## Proteome of patient-derived low-grade serous ovarian cancer cells in early-passage culture (rows 1–225 of 3381)

Early-passage cancer cells, originally isolated from a patient's low-grade serous ovarian cancer, were grown in culture and treated for 24 hours with solvent (DMSO), the MEK1/2 inhibitor trametinib, the HSP90 inhibitor luminespib, or both drugs together. Trametinib blocks MAPK/ERK signalling. Luminespib blocks the chaperone HSP90, so that its client proteins, such as AKT, are no longer folded properly. Whole-cell lysates from all conditions are combined here to describe what these cells contain.

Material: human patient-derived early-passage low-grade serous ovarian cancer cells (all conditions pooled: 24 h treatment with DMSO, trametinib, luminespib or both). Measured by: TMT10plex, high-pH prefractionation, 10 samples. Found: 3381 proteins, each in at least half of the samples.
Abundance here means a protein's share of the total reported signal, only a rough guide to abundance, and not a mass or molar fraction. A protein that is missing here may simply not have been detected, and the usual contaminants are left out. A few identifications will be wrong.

| symbol | protein | abundance (ppm) |
| --- | --- | --- |
| PLEC | Plectin | 25000 |
| EEF2 | Elongation factor 2 | 16000 |
| PKM | Pyruvate kinase PKM | 16000 |
| MYH9 | Myosin-9 | 14000 |
| FASN | Fatty acid synthase | 13000 |
| EEF1A1/EEF1A1P5 | Elongation factor 1-alpha 1 | 11000 |
| PRKDC | DNA-dependent protein kinase catalytic subunit | 11000 |
| CALR | Calreticulin | 9100 |
| EZR | Ezrin | 9000 |
| GAPDH | Glyceraldehyde-3-phosphate dehydrogenase | 8200 |
| DYNC1H1 | Cytoplasmic dynein 1 heavy chain 1 | 7600 |
| HSPA8 | Heat shock cognate 71 kDa protein | 7400 |
| CLTC | Clathrin heavy chain 1 | 7200 |
| HSP90AA1 | Heat shock protein HSP 90-alpha | 7000 |
| TGM2 | Protein-glutamine gamma-glutamyltransferase 2 | 6400 |
| ALDH1A3 | Retinaldehyde dehydrogenase 3 | 6300 |
| HSPA5 | Endoplasmic reticulum chaperone BiP | 6200 |
| LDHA | L-lactate dehydrogenase A chain | 5600 |
| HSPD1 | 60 kDa heat shock protein, mitochondrial | 5400 |
| SPTAN1 | Spectrin alpha chain, non-erythrocytic 1 | 5200 |
| GSTP1 | Glutathione S-transferase P | 5100 |
| IQGAP1 | Ras GTPase-activating-like protein IQGAP1 | 5100 |
| HSP90AB1 | Heat shock protein HSP 90-beta | 4900 |
| ANXA2/ANXA2P2 | Annexin A2 | 4600 |
| XRCC6 | X-ray repair cross-complementing protein 6 | 4500 |
| RPL5 | Large ribosomal subunit protein uL18 | 4300 |
| UBA1 | Ubiquitin-like modifier-activating enzyme 1 | 4100 |
| ACLY | ATP-citrate synthase | 4100 |
| SPTBN1 | Spectrin beta chain, non-erythrocytic 1 | 4000 |
| DHX9 | ATP-dependent RNA helicase A | 3900 |
| ENO1 | Alpha-enolase | 3900 |
| HNRNPU | Heterogeneous nuclear ribonucleoprotein U | 3800 |
| MYOF | Myoferlin | 3800 |
| ACTN4 | Alpha-actinin-4 | 3700 |
| CCT6A | T-complex protein 1 subunit zeta | 3700 |
| LRPPRC | Leucine-rich PPR motif-containing protein, mitochondrial | 3600 |
| TCP1 | T-complex protein 1 subunit alpha | 3600 |
| HSP90B1 | Endoplasmin | 3500 |
| RPN1 | Dolichyl-diphosphooligosaccharide--protein glycosyltransferase subunit 1 | 3500 |
| EPRS1 | Bifunctional glutamate/proline--tRNA ligase | 3500 |
| NCL | Nucleolin | 3400 |
| DDX21 | Nucleolar RNA helicase 2 | 3200 |
| VDAC1 | Non-selective voltage-gated ion channel VDAC1 | 3200 |
| TKT | Transketolase | 3100 |
| ATP5F1B | ATP synthase F(1) complex subunit beta, mitochondrial | 3100 |
| MSN | Moesin | 3100 |
| EIF3A | Eukaryotic translation initiation factor 3 subunit A | 3100 |
| RPL3 | Large ribosomal subunit protein uL3 | 3000 |
| CCT4 | T-complex protein 1 subunit delta | 3000 |
| CSE1L | Exportin-2 | 3000 |
| EEF1G | Elongation factor 1-gamma | 3000 |
| ACTN1 | Alpha-actinin-1 | 2900 |
| XRCC5 | X-ray repair cross-complementing protein 5 | 2900 |
| TARS1 | Threonine--tRNA ligase 1, cytoplasmic | 2800 |
| SND1 | Staphylococcal nuclease domain-containing protein 1 | 2800 |
| LDHB | L-lactate dehydrogenase B chain | 2800 |
| KPNB1 | Importin subunit beta-1 | 2700 |
| RACK1 | Small ribosomal subunit protein RACK1 | 2700 |
| PARP1 | Poly [ADP-ribose] polymerase 1 | 2700 |
| EIF4G1 | Eukaryotic translation initiation factor 4 gamma 1 | 2700 |
| XPO1 | Exportin-1 | 2600 |
| KRT8 | Keratin, type II cytoskeletal 8 | 2600 |
| VDAC2 | Non-selective voltage-gated ion channel VDAC2 | 2600 |
| VCP | Transitional endoplasmic reticulum ATPase | 2600 |
| RPS3 | Small ribosomal subunit protein uS3 | 2500 |
| EEF1A2 | Elongation factor 1-alpha 2 | 2500 |
| IARS1 | Isoleucine--tRNA ligase, cytoplasmic | 2400 |
| PRDX1 | Peroxiredoxin-1 | 2400 |
| COPA | Coatomer subunit alpha | 2400 |
| GARS1 | Glycine--tRNA ligase | 2400 |
| EIF4A1 | Eukaryotic initiation factor 4A-I | 2400 |
| CCT8 | T-complex protein 1 subunit theta | 2400 |
| COPB1 | Coatomer subunit beta | 2300 |
| NCEH1 | Neutral cholesterol ester hydrolase 1 | 2300 |
| CAPN1 | Calpain-1 catalytic subunit | 2300 |
| TFRC | Transferrin receptor protein 1 | 2300 |
| CAD | Multifunctional protein CAD | 2300 |
| GART | Trifunctional purine biosynthetic protein adenosine-3 | 2300 |
| LMNA | Prelamin-A/C | 2200 |
| P4HB | Protein disulfide-isomerase | 2200 |
| NPEPPS | Puromycin-sensitive aminopeptidase | 2200 |
| ATP5F1A | ATP synthase F(1) complex subunit alpha, mitochondrial | 2200 |
| WDR1 | WD repeat-containing protein 1 | 2200 |
| RPLP0/RPLP0P6 | Large ribosomal subunit protein uL10 | 2200 |
| FLNB | Filamin-B | 2100 |
| RPL10A | Large ribosomal subunit protein uL1 | 2100 |
| CCT5 | T-complex protein 1 subunit epsilon | 2100 |
| TXNRD1 | Thioredoxin reductase 1, cytoplasmic | 2000 |
| HNRNPA1/HNRNPA1L2 | Heterogeneous nuclear ribonucleoprotein A1 | 2000 |
| CCT2 | T-complex protein 1 subunit beta | 2000 |
| GCN1 | Stalled ribosome sensor GCN1 | 2000 |
| HSPA4 | Heat shock 70 kDa protein 4 | 2000 |
| EIF3B | Eukaryotic translation initiation factor 3 subunit B | 2000 |
| PRPF8 | Pre-mRNA-processing-splicing factor 8 | 2000 |
| IMPDH2 | Inosine-5'-monophosphate dehydrogenase 2 | 2000 |
| PA2G4 | Proliferation-associated protein 2G4 | 2000 |
| MDH2 | Malate dehydrogenase, mitochondrial | 1900 |
| LMNB1 | Lamin-B1 | 1900 |
| DHX15 | ATP-dependent RNA helicase DHX15 | 1900 |
| ATP2A2 | Sarcoplasmic/endoplasmic reticulum calcium ATPase 2 | 1900 |
| IPO5 | Importin-5 | 1900 |
| H4C1 | Histone H4 | 1900 |
| HMGCS1 | Hydroxymethylglutaryl-CoA synthase, cytoplasmic | 1900 |
| MCM7 | DNA replication licensing factor MCM7 | 1800 |
| PDIA4 | Protein disulfide-isomerase A4 | 1800 |
| SERPINB1 | Leukocyte elastase inhibitor | 1800 |
| MVP | Major vault protein | 1800 |
| HSPH1 | Heat shock protein 105 kDa | 1800 |
| FLNA | Filamin-A | 1800 |
| RUVBL2 | RuvB-like 2 | 1800 |
| RARS1 | Arginine--tRNA ligase, cytoplasmic | 1700 |
| SLC25A3 | Solute carrier family 25 member 3 | 1700 |
| SNRNP200 | U5 small nuclear ribonucleoprotein 200 kDa helicase | 1700 |
| PSMD2 | 26S proteasome non-ATPase regulatory subunit 2 | 1700 |
| RPS8 | Small ribosomal subunit protein eS8 | 1700 |
| COPB2 | Coatomer subunit beta' | 1700 |
| RAN | GTP-binding nuclear protein Ran | 1600 |
| EIF3L | Eukaryotic translation initiation factor 3 subunit L | 1600 |
| TUBB | Tubulin beta chain | 1600 |
| U2AF2 | Splicing factor U2AF 65 kDa subunit | 1600 |
| RAB7A | Ras-related protein Rab-7a | 1600 |
| SYNCRIP | Heterogeneous nuclear ribonucleoprotein Q | 1600 |
| MCM2 | DNA replication licensing factor MCM2 | 1600 |
| DARS1 | Aspartate--tRNA ligase, cytoplasmic | 1600 |
| DDOST | Dolichyl-diphosphooligosaccharide--protein glycosyltransferase 48 kDa subunit | 1600 |
| RUVBL1 | RuvB-like 1 | 1600 |
| GANAB | Neutral alpha-glucosidase AB | 1600 |
| SLC25A5 | ADP/ATP translocase 2 | 1600 |
| DSP | Desmoplakin | 1600 |
| GFPT1 | Glutamine--fructose-6-phosphate aminotransferase [isomerizing] 1 | 1500 |
| COPG1 | Coatomer subunit gamma-1 | 1500 |
| SMC2 | Structural maintenance of chromosomes protein 2 | 1500 |
| CAPN2 | Calpain-2 catalytic subunit | 1500 |
| HNRNPR | Heterogeneous nuclear ribonucleoprotein R | 1500 |
| YWHAZ | 14-3-3 protein zeta/delta | 1500 |
| MYH10 | Myosin-10 | 1500 |
| VARS1 | Valine--tRNA ligase | 1500 |
| ATIC | Bifunctional purine biosynthesis protein ATIC | 1500 |
| AHCY | Adenosylhomocysteinase | 1500 |
| MACROH2A1 | Core histone macro-H2A.1 | 1500 |
| TXN | Thioredoxin | 1500 |
| MCM3 | DNA replication licensing factor MCM3 | 1500 |
| ATP1A1 | Sodium/potassium-transporting ATPase subunit alpha-1 | 1500 |
| H2AC14/H2AC12/H2AJ/… | Histone H2A type 1-J | 1400 |
| TOP1 | DNA topoisomerase 1 | 1400 |
| EPPK1 | Epiplakin | 1400 |
| TUBB8 | Tubulin beta-8 chain | 1400 |
| LGALS1 | Galectin-1 | 1400 |
| FLII | Protein flightless-1 homolog | 1400 |
| RPS4X | Small ribosomal subunit protein eS4, X isoform | 1400 |
| PGK1 | Phosphoglycerate kinase 1 | 1400 |
| PYGL | Glycogen phosphorylase, liver form | 1400 |
| PPP2R1A | Serine/threonine-protein phosphatase 2A 65 kDa regulatory subunit A alpha isoform | 1400 |
| FLNC | Filamin-C | 1400 |
| MCM6 | DNA replication licensing factor MCM6 | 1400 |
| RPS6 | Small ribosomal subunit protein eS6 | 1400 |
| RPN2 | Dolichyl-diphosphooligosaccharide--protein glycosyltransferase subunit 2 | 1400 |
| TUBA1C | Tubulin alpha-1C chain | 1300 |
| PAICS | Bifunctional phosphoribosylaminoimidazole carboxylase/phosphoribosylaminoimidazole succinocarboxamide synthetase | 1300 |
| PFN1 | Profilin-1 | 1300 |
| MYO1C | Unconventional myosin-Ic | 1300 |
| MCM5 | DNA replication licensing factor MCM5 | 1300 |
| PSMD11 | 26S proteasome non-ATPase regulatory subunit 11 | 1300 |
| GMPS | GMP synthase [glutamine-hydrolyzing] | 1300 |
| HNRNPF | Heterogeneous nuclear ribonucleoprotein F | 1300 |
| EIF3D | Eukaryotic translation initiation factor 3 subunit D | 1300 |
| PCNA | Proliferating cell nuclear antigen | 1300 |
| RPS2 | Small ribosomal subunit protein uS5 | 1300 |
| HSPA1B/HSPA1A | Heat shock 70 kDa protein 1B | 1300 |
| NARS1 | Asparagine--tRNA ligase, cytoplasmic | 1300 |
| CAP1 | Adenylyl cyclase-associated protein 1 | 1300 |
| SF3B1 | Splicing factor 3B subunit 1 | 1300 |
| AARS1 | Alanine--tRNA ligase, cytoplasmic | 1300 |
| CCT7 | T-complex protein 1 subunit eta | 1300 |
| PHB1 | Prohibitin 1 | 1200 |
| ATP6V1A | V-type proton ATPase catalytic subunit A | 1200 |
| EIF2S3/EIF2S3B | Eukaryotic translation initiation factor 2 subunit 3 | 1200 |
| CPNE3 | Copine-3 | 1200 |
| ANXA1 | Annexin A1 | 1200 |
| ALDH18A1 | Delta-1-pyrroline-5-carboxylate synthase | 1200 |
| IPO7 | Importin-7 | 1200 |
| CNDP2 | Cytosolic non-specific dipeptidase | 1200 |
| ABCE1 | ATP-binding cassette sub-family E member 1 | 1200 |
| GLRX3 | Glutaredoxin-3 | 1200 |
| DDB1 | DNA damage-binding protein 1 | 1200 |
| KRT18 | Keratin, type I cytoskeletal 18 | 1200 |
| MTHFD1 | C-1-tetrahydrofolate synthase, cytoplasmic | 1200 |
| HNRNPH1 | Heterogeneous nuclear ribonucleoprotein H | 1200 |
| SF3B3 | Splicing factor 3B subunit 3 | 1200 |
| EFTUD2 | 116 kDa U5 small nuclear ribonucleoprotein component | 1100 |
| FXR1 | RNA-binding protein FXR1 | 1100 |
| TJP2 | Tight junction protein 2 | 1100 |
| PRMT1 | Protein arginine N-methyltransferase 1 | 1100 |
| PPIA | Peptidyl-prolyl cis-trans isomerase A | 1100 |
| CLIC1 | Chloride intracellular channel protein 1 | 1100 |
| HSPA9 | Stress-70 protein, mitochondrial | 1100 |
| GPI | Glucose-6-phosphate isomerase | 1100 |
| PSMD1 | 26S proteasome non-ATPase regulatory subunit 1 | 1100 |
| FDPS | Farnesyl pyrophosphate synthase | 1100 |
| DNM2 | Dynamin-2 | 1100 |
| PSMD3 | 26S proteasome non-ATPase regulatory subunit 3 | 1100 |
| DBN1 | Drebrin | 1100 |
| VDAC3 | Non-selective voltage-gated ion channel VDAC3 | 1100 |
| ARCN1 | Coatomer subunit delta | 1100 |
| UBR4 | E3 ubiquitin-protein ligase UBR4 | 1100 |
| PPA1 | Inorganic pyrophosphatase | 1100 |
| PTBP1 | Polypyrimidine tract-binding protein 1 | 1100 |
| TRAP1 | Heat shock protein 75 kDa, mitochondrial | 1100 |
| GFM1 | Elongation factor G, mitochondrial | 1000 |
| WARS1 | Tryptophan--tRNA ligase, cytoplasmic | 1000 |
| DDX3X/DDX3Y | ATP-dependent RNA helicase DDX3X | 1000 |
| LMNB2 | Lamin-B2 | 1000 |
| RAB5C | Ras-related protein Rab-5C | 1000 |
| SUPT16H | FACT complex subunit SPT16 | 1000 |
| CAND1 | Cullin-associated NEDD8-dissociated protein 1 | 1000 |
| PSMD12 | 26S proteasome non-ATPase regulatory subunit 12 | 1000 |
| RPS27A/UBA52/UBB/… | Ubiquitin-ribosomal protein eS31 fusion protein | 990 |
| NAA15 | N-alpha-acetyltransferase 15, NatA auxiliary subunit | 990 |
| RPS24 | Small ribosomal subunit protein eS24 | 990 |
| ECPAS | Proteasome adapter and scaffold protein ECM29 | 990 |
| SLC25A13 | Electrogenic aspartate/glutamate antiporter SLC25A13, mitochondrial | 980 |
| ACACA | Acetyl-CoA carboxylase 1 | 980 |
| LARS1 | Leucine--tRNA ligase, cytoplasmic | 960 |
| COPE | Coatomer subunit epsilon | 960 |
| RPL15 | Large ribosomal subunit protein eL15 | 960 |

The most abundant proteins are the usual mainstays of proliferating cells: translation elongation factors, glycolytic enzymes (PKM, GAPDH, LDHA, ENO1), chaperones including HSP90, HSPA8 and BiP, and large cytoskeletal linkers such as plectin and non-muscle myosin-9. Transglutaminase 2 and retinaldehyde dehydrogenase 3 (ALDH1A3) also rank high. Because part of the pooled material was exposed to an HSP90 inhibitor, chaperone levels may be somewhat higher than in untreated cells. All samples derive from one patient's cell culture, so they are repeat samples of that culture rather than independent individuals.